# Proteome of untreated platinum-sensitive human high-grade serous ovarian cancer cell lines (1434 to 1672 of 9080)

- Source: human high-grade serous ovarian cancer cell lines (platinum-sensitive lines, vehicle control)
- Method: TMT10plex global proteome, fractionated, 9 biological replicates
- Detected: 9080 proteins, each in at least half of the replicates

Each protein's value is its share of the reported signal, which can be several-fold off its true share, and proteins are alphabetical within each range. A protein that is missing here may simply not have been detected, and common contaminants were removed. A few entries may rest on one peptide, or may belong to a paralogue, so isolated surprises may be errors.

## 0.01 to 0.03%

| symbol | protein id | protein |
| --- | --- | --- |
| AACS | Q86V21 | Acetoacetyl-CoA synthetase |
| ACAP2 | Q15057 | Arf-GAP with coiled-coil, ANK repeat and PH domain-containing protein 2 |
| ACOX1 | Q15067 | Peroxisomal acyl-coenzyme A oxidase 1 |
| ADA | P00813 | Adenosine deaminase |
| ADD1 | P35611 | Alpha-adducin |
| ADD3 | Q9UEY8 | Gamma-adducin |
| ADSS2 | P30520 | Adenylosuccinate synthetase isozyme 2 |
| AFAP1L2 | Q8N4X5 | Actin filament-associated protein 1-like 2 |
| AGK | Q53H12 | Acylglycerol kinase, mitochondrial |
| AGO2 | Q9UKV8 | Protein argonaute-2 |
| AKR1C3 | P42330 | Aldo-keto reductase family 1 member C3 |
| ANKZF1 | Q9H8Y5 | tRNA endonuclease ANKZF1 |
| ANP32B | Q92688 | Acidic leucine-rich nuclear phosphoprotein 32 family member B |
| AP1M1 | Q9BXS5 | AP-1 complex subunit mu-1 |
| APEH | P13798 | Acylamino-acid-releasing enzyme |
| ARL8B | Q9NVJ2 | ADP-ribosylation factor-like protein 8B |
| ARPC3 | O15145 | Actin-related protein 2/3 complex subunit 3 |
| ASPM | Q8IZT6 | Abnormal spindle-like microcephaly-associated protein |
| ATAD3B | Q5T9A4 | ATPase family AAA domain-containing protein 3B |
| ATL2 | Q8NHH9 | Atlastin-2 |
| ATP2B4 | P23634 | Plasma membrane calcium-transporting ATPase 4 |
| BASP1 | P80723 | Brain acid soluble protein 1 |
| BLVRA | P53004 | Biliverdin reductase A |
| BUB1B | O60566 | Mitotic checkpoint serine/threonine-protein kinase BUB1 beta |
| BYSL | Q13895 | Bystin |
| C1QBP | Q07021 | Complement component 1 Q subcomponent-binding protein, mitochondrial |
| CAPG | P40121 | Macrophage-capping protein |
| CAPNS1 | P04632 | Calpain small subunit 1 |
| CAT | P04040 | Catalase |
| CAV1 | Q03135 | Caveolin-1 |
| CC2D1A | Q6P1N0 | Coiled-coil and C2 domain-containing protein 1A |
| CDC37 | Q16543 | Hsp90 co-chaperone Cdc37 |
| CDC42 | P60953 | Cell division control protein 42 homolog |
| CELF1 | Q92879 | CUGBP Elav-like family member 1 |
| CFL2 | Q9Y281 | Cofilin-2 |
| CLASP2 | O75122 | CLIP-associating protein 2 |
| CLIP2 | Q9UDT6 | CAP-Gly domain-containing linker protein 2 |
| CLPB | Q9H078 | Mitochondrial disaggregase |
| CLPTM1L | Q96KA5 | Lipid scramblase CLPTM1L |
| COPG2 | Q9UBF2 | Coatomer subunit gamma-2 |
| CPD | O75976 | Carboxypeptidase D |
| CPNE1 | Q99829 | Copine-1 |
| CPT2 | P23786 | Carnitine O-palmitoyltransferase 2, mitochondrial |
| CRNKL1 | Q9BZJ0 | Crooked neck-like protein 1 |
| CRTAP | O75718 | Cartilage-associated protein |
| CTCF | P49711 | Transcriptional repressor CTCF |
| CTTNBP2NL | Q9P2B4 | CTTNBP2 N-terminal-like protein |
| DECR1 | Q16698 | 2,4-dienoyl-CoA reductase [(3E)-enoyl-CoA-producing], mitochondrial |
| DHCR24 | Q15392 | Delta(24)-sterol reductase |
| DHTKD1 | Q96HY7 | 2-oxoadipate dehydrogenase complex component E1 |
| DHX37 | Q8IY37 | Probable ATP-dependent RNA helicase DHX37 |
| DNAAF5 | Q86Y56 | Dynein axonemal assembly factor 5 |
| DNAJC10 | Q8IXB1 | DnaJ homolog subfamily C member 10 |
| DNAJC2 | Q99543 | DnaJ homolog subfamily C member 2 |
| DOCK9 | Q9BZ29 | Dedicator of cytokinesis protein 9 |
| ECT2 | Q9H8V3 | Protein ECT2 |
| EHD2 | Q9NZN4 | EH domain-containing protein 2 |
| EHD3 | Q9NZN3 | EH domain-containing protein 3 |
| EIF4H | Q15056 | Eukaryotic translation initiation factor 4H |
| EP400 | Q96L91 | E1A-binding protein p400 |
| ERAP2 | Q6P179 | Endoplasmic reticulum aminopeptidase 2 |
| ERCC2 | P18074 | General transcription and DNA repair factor IIH helicase subunit XPD |
| ERP29 | P30040 | Endoplasmic reticulum resident protein 29 |
| ETFB | P38117 | Electron transfer flavoprotein subunit beta |
| EVPL | Q92817 | Envoplakin |
| EXOC1 | Q9NV70 | Exocyst complex component 1 |
| EXOC5 | O00471 | Exocyst complex component 5 |
| FAF2 | Q96CS3 | FAS-associated factor 2 |
| FAH | P16930 | Fumarylacetoacetase |
| FAM111B | Q6SJ93 | Serine protease FAM111B |
| FAM50A | Q14320 | Protein FAM50A |
| FNDC3B | Q53EP0 | Fibronectin type III domain-containing protein 3B |
| FSTL1 | Q12841 | Follistatin-related protein 1 |
| GAA | P10253 | Lysosomal alpha-glucosidase |
| GIGYF2 | Q6Y7W6 | GRB10-interacting GYF protein 2 |
| GNL1 | P36915 | Guanine nucleotide-binding protein-like 1 |
| GNL3L | Q9NVN8 | Guanine nucleotide-binding protein-like 3-like protein |
| GNPDA1 | P46926 | Glucosamine-6-phosphate deaminase 1 |
| GNS | P15586 | N-acetylglucosamine-6-sulfatase |
| GOLIM4 | O00461 | Golgi integral membrane protein 4 |
| GRHL2 | Q6ISB3 | Grainyhead-like protein 2 homolog |
| GRPEL1 | Q9HAV7 | GrpE protein homolog 1, mitochondrial |
| GRWD1 | Q9BQ67 | Glutamate-rich WD repeat-containing protein 1 |
| GTPBP10 | A4D1E9 | GTP-binding protein 10 |
| HACL1 | Q9UJ83 | 2-hydroxyacyl-CoA lyase 1 |
| HAT1 | O14929 | Histone acetyltransferase type B catalytic subunit |
| HAUS6 | Q7Z4H7 | HAUS augmin-like complex subunit 6 |
| HBS1L | Q9Y450 | HBS1-like protein |
| HEATR5B | Q9P2D3 | HEAT repeat-containing protein 5B |
| HMBS | P08397 | Porphobilinogen deaminase |
| HMGB3 | O15347 | High mobility group protein B3 |
| HNRNPLL | Q8WVV9 | Heterogeneous nuclear ribonucleoprotein L-like |
| HPS3 | Q969F9 | BLOC-2 complex member HPS3 |
| HSD17B11 | Q8NBQ5 | Estradiol 17-beta-dehydrogenase 11 |
| IKBIP | Q70UQ0 | Inhibitor of nuclear factor kappa-B kinase-interacting protein |
| IPO11 | Q9UI26 | Importin-11 |
| ITCH | Q96J02 | E3 ubiquitin-protein ligase Itchy homolog |
| IVD | P26440 | Isovaleryl-CoA dehydrogenase, mitochondrial |
| JPT1 | Q9UK76 | Jupiter microtubule associated homolog 1 |
| JPT2 | Q9H910 | Jupiter microtubule associated homolog 2 |
| KDM2A | Q9Y2K7 | Lysine-specific demethylase 2A |
| KIF2C | Q99661 | Kinesin-like protein KIF2C |
| KYAT3 | Q6YP21 | Kynurenine--oxoglutarate transaminase 3 |
| LIMS1 | P48059 | LIM and senescent cell antigen-like-containing domain protein 1 |
| LMCD1 | Q9NZU5 | LIM and cysteine-rich domains protein 1 |
| LYAR | Q9NX58 | Cell growth-regulating nucleolar protein |
| MAN2A1 | Q16706 | Alpha-mannosidase 2 |
| MAP1S | Q66K74 | Microtubule-associated protein 1S |
| MAP4K4 | O95819 | Mitogen-activated protein kinase kinase kinase kinase 4 |
| MAP7D1 | Q3KQU3 | MAP7 domain-containing protein 1 |
| MAVS | Q7Z434 | Mitochondrial antiviral-signaling protein |
| MCAM | P43121 | Cell surface glycoprotein MUC18 |
| ME1 | P48163 | NADP-dependent malic enzyme |
| MET | P08581 | Hepatocyte growth factor receptor |
| METTL13 | Q8N6R0 | eEF1A lysine and N-terminal methyltransferase |
| MON2 | Q7Z3U7 | Protein MON2 homolog |
| MORC3 | Q14149 | MORC family CW-type zinc finger protein 3 |
| MPDZ | O75970 | Multiple PDZ domain protein |
| MPHOSPH10 | O00566 | U3 small nucleolar ribonucleoprotein protein MPP10 |
| MPRIP | Q6WCQ1 | Myosin phosphatase Rho-interacting protein |
| MRPL37 | Q9BZE1 | Large ribosomal subunit protein mL37 |
| MRPL45 | Q9BRJ2 | Large ribosomal subunit protein mL45 |
| MRPS27 | Q92552 | Small ribosomal subunit protein mS27 |
| MRPS5 | P82675 | Small ribosomal subunit protein uS5m |
| MRTO4 | Q9UKD2 | mRNA turnover protein 4 homolog |
| MTCL2 | O94964 | Microtubule cross-linking factor 2 |
| MYL6 | P60660 | Myosin light polypeptide 6 |
| MYO5B | Q9ULV0 | Unconventional myosin-Vb |
| NAA10 | P41227 | N-alpha-acetyltransferase 10 |
| NAA35 | Q5VZE5 | N-alpha-acetyltransferase 35, NatC auxiliary subunit |
| NANS | Q9NR45 | N-acetylneuraminate-9-phosphate synthase |
| NAXE | Q8NCW5 | NAD(P)H-hydrate epimerase |
| NBN | O60934 | Nibrin |
| NCDN | Q9UBB6 | Neurochondrin |
| NDC80 | O14777 | Kinetochore protein NDC80 homolog |
| NF1 | P21359 | Neurofibromin |
| NFKB2 | Q00653 | Nuclear factor NF-kappa-B p100 subunit |
| NHERF1 | O14745 | Na(+)/H(+) exchange regulatory cofactor NHE-RF1 |
| NIT2 | Q9NQR4 | Omega-amidase NIT2 |
| NKRF | O15226 | NF-kappa-B-repressing factor |
| NMT2 | O60551 | Glycylpeptide N-tetradecanoyltransferase 2 |
| NNMT | P40261 | Nicotinamide N-methyltransferase |
| NUFIP2 | Q7Z417 | FMR1-interacting protein NUFIP2 |
| NUP85 | Q9BW27 | Nuclear pore complex protein Nup85 |
| NUP88 | Q99567 | Nuclear pore complex protein Nup88 |
| OAT | P04181 | Ornithine aminotransferase, mitochondrial |
| OSBPL9 | Q96SU4 | Oxysterol-binding protein-related protein 9 |
| PAF1 | Q8N7H5 | RNA polymerase II-associated factor 1 homolog |
| PBRM1 | Q86U86 | Protein polybromo-1 |
| PCK2 | Q16822 | Phosphoenolpyruvate carboxykinase [GTP], mitochondrial |
| PCYOX1 | Q9UHG3 | Prenylcysteine oxidase 1 |
| PDAP1 | Q13442 | 28 kDa heat- and acid-stable phosphoprotein |
| PDLIM5 | Q96HC4 | PDZ and LIM domain protein 5 |
| PDXDC1 | Q6P996 | Pyridoxal-dependent decarboxylase domain-containing protein 1 |
| PDXK | O00764 | Pyridoxal kinase |
| PEBP1 | P30086 | Phosphatidylethanolamine-binding protein 1 |
| PHF3 | Q92576 | PHD finger protein 3 |
| PHIP | Q8WWQ0 | PH-interacting protein |
| PKP2 | Q99959 | Plakophilin-2 |
| PLRG1 | O43660 | Pleiotropic regulator 1 |
| POLDIP3 | Q9BY77 | Polymerase delta-interacting protein 3 |
| POLR1B | Q9H9Y6 | DNA-directed RNA polymerase I subunit RPA2 |
| PON2 | G3V1K3 | G3V1K3_HUMAN Paraoxonase 2, isoform CRA_a |
| PPFIA1 | Q13136 | Liprin-alpha-1 |
| PPID | Q08752 | Peptidyl-prolyl cis-trans isomerase D |
| PPM1A | P35813 | Protein phosphatase 1A |
| PPP2R5D | Q14738 | Serine/threonine-protein phosphatase 2A 56 kDa regulatory subunit delta isoform |
| PRPF31 | Q8WWY3 | U4/U6 small nuclear ribonucleoprotein Prp31 |
| PSMA2 | P25787 | Proteasome subunit alpha type-2 |
| PSMB2 | P49721 | Proteasome subunit beta type-2 |
| PSMB4 | P28070 | Proteasome subunit beta type-4 |
| PSMB7 | Q99436 | Proteasome subunit beta type-7 |
| PSMD5 | Q16401 | 26S proteasome non-ATPase regulatory subunit 5 |
| PSMD6 | Q15008 | 26S proteasome non-ATPase regulatory subunit 6 |
| PTPRF | P10586 | Receptor-type tyrosine-protein phosphatase F |
| PTPRJ | Q12913 | Receptor-type tyrosine-protein phosphatase eta |
| PUM1 | Q14671 | Pumilio homolog 1 |
| PXDN | Q92626 | Peroxidasin homolog |
| RAB8A | P61006 | Ras-related protein Rab-8A |
| RANBP1 | P43487 | Ran-specific GTPase-activating protein |
| RAP1A | P62834 | Ras-related protein Rap-1A |
| RAVER1 | E9PAU2 | E9PAU2_HUMAN Ribonucleoprotein PTB-binding 1 |
| RBM22 | Q9NW64 | Pre-mRNA-splicing factor RBM22 |
| RBM4 | Q9BWF3 | RNA-binding protein 4 |
| REPS1 | Q96D71 | RalBP1-associated Eps domain-containing protein 1 |
| RHEB | Q15382 | GTP-binding protein Rheb |
| RNF40 | O75150 | E3 ubiquitin-protein ligase BRE1B |
| RPL26 | P61254 | Large ribosomal subunit protein uL24 |
| RPL35A | P18077 | Large ribosomal subunit protein eL33 |
| RPP30 | P78346 | Ribonuclease P protein subunit p30 |
| RPS6KA1 | Q15418 | Ribosomal protein S6 kinase alpha-1 |
| RTF1 | Q92541 | RNA polymerase-associated protein RTF1 homolog |
| SAMM50 | Q9Y512 | Sorting and assembly machinery component 50 homolog |
| SCAF4 | O95104 | SR-related and CTD-associated factor 4 |
| SCP2 | P22307 | Sterol carrier protein 2 |
| SEC24B | O95487 | Protein transport protein Sec24B |
| SEPHS1 | P49903 | Selenide, water dikinase 1 |
| SERPINB6 | P35237 | Serpin B6 |
| SH2D4A | Q9H788 | SH2 domain-containing protein 4A |
| SH3GL1 | Q99961 | Endophilin-A2 |
| SH3PXD2B | A1X283 | SH3 and PX domain-containing protein 2B |
| SLC25A5 | P05141 | ADP/ATP translocase 2 |
| SMARCC1 | Q92922 | SWI/SNF complex subunit SMARCC1 |
| SNX1 | Q13596 | Sorting nexin-1 |
| SPECC1L | Q69YQ0 | Cytospin-A |
| SQSTM1 | Q13501 | Sequestosome-1 |
| SRGAP2 | O75044 | SLIT-ROBO Rho GTPase-activating protein 2 |
| SRPK1 | Q96SB4 | SRSF protein kinase 1 |
| SUCLG2 | Q96I99 | Succinate--CoA ligase [GDP-forming] subunit beta, mitochondrial |
| SUGP1 | Q8IWZ8 | SURP and G-patch domain-containing protein 1 |
| TARDBP | Q13148 | TAR DNA-binding protein 43 |
| TBCB | Q99426 | Tubulin-folding cofactor B |
| TEX10 | Q9NXF1 | Testis-expressed protein 10 |
| THADA | Q6YHU6 | tRNA (32-2'-O)-methyltransferase regulator THADA |
| THOC5 | Q13769 | THO complex subunit 5 |
| THUMPD1 | Q9NXG2 | THUMP domain-containing protein 1 |
| TMEM214 | Q6NUQ4 | Transmembrane protein 214 |
| TMOD3 | Q9NYL9 | Tropomodulin-3 |
| TMX3 | Q96JJ7 | Protein disulfide-isomerase TMX3 |
| TOMM22 | Q9NS69 | Mitochondrial import receptor subunit TOM22 homolog |
| TOPBP1 | Q92547 | DNA topoisomerase 2-binding protein 1 |
| TRIP6 | Q15654 | Thyroid receptor-interacting protein 6 |
| TRMT5 | Q32P41 | tRNA (guanine(37)-N(1))-methyltransferase |
| TSG101 | Q99816 | Tumor susceptibility gene 101 protein |
| TTC1 | Q99614 | Tetratricopeptide repeat protein 1 |
| TUBA4A | P68366 | Tubulin alpha-4A chain |
| TUBG2 | Q9NRH3 | Tubulin gamma-2 chain |
| UBAP2 | Q5T6F2 | Ubiquitin-associated protein 2 |
| UCHL5 | Q9Y5K5 | Ubiquitin carboxyl-terminal hydrolase isozyme L5 |
| UFD1 | Q92890 | Ubiquitin recognition factor in ER-associated degradation protein 1 |
| UQCRC2 | P22695 | Cytochrome b-c1 complex subunit 2, mitochondrial |
| USP11 | P51784 | Ubiquitin carboxyl-terminal hydrolase 11 |
| VPS53 | Q5VIR6 | Vacuolar protein sorting-associated protein 53 homolog |
| WDR44 | Q5JSH3 | WD repeat-containing protein 44 |
| WWC1 | Q8IX03 | Protein KIBRA |
| ZC3H18 | E7ERS3 | E7ERS3_HUMAN Zinc finger CCCH domain-containing protein 18 |
| ZC3H4 | Q9UPT8 | Zinc finger CCCH domain-containing protein 4 |
| ZNFX1 | Q9P2E3 | NFX1-type zinc finger-containing protein 1 |
| ZZEF1 | O43149 | Zinc finger ZZ-type and EF-hand domain-containing protein 1 |